## FEN1 (Flap endonuclease 1), Sus scrofa [F1RKS3]

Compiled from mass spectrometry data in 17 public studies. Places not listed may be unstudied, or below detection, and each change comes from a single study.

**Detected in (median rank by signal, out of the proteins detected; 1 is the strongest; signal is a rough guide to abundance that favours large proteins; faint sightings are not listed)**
• IPEC-J2 cells — #490 of 2000 (1 study)
• IPEC-J2 cells (Sus scrofa with Salmonella enterica) — #560 of 2100 (1 study)
• cecum — #750 of 3500 (1 study)
• pancreatic ductal organoids — #1400 of 8300 (1 study)
• pancreas — #1400 of 6500 (2 studies, 1100 to 1700)
• granulosa cells — #1100 of 3700 (2 studies, 760 to 1400)
• ileum — #1000 of 3300 (1 study)
• peripheral blood mononuclear cells — #1100 of 2800 (1 study)
• airway leukocytes — #1200 of 2400 (1 study)
• proximal colon — #1500 of 3500 (1 study)
• duodenum — #1500 of 3500 (1 study)
• anterior pituitary cells — #2100 of 6400 (1 study)
• jejunum — #1600 of 3500 (1 study)
• liver — #2200 of 5600 (1 study)
• lung — #2100 of 4600 (1 study)
• stomach pylorus — #1700 of 3000 (1 study)
• right ventricle — #3000 of 5000 (1 study)
• left ventricle — #3000 of 5000 (1 study)
• left atrium — #3200 of 5200 (1 study)
• right atrium — #3200 of 5200 (1 study)
• pituitary gland — #3800 of 6400 (1 study)
• endometrium — #3400 of 5100 (1 study)
• lung — #3800 of 6100 (1 study)

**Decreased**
• backfat of Ningxiang barrow pigs | 240 days vs 60 days of age | 1.4× (n=3)
• backfat of Ningxiang barrow pigs | 360 days vs 60 days of age | 1.4× (n=3)
• liver of 3-day-old wild-type piglets | born to hyperglycemic mothers vs born to normoglycemic mothers | 1.6× (n=9)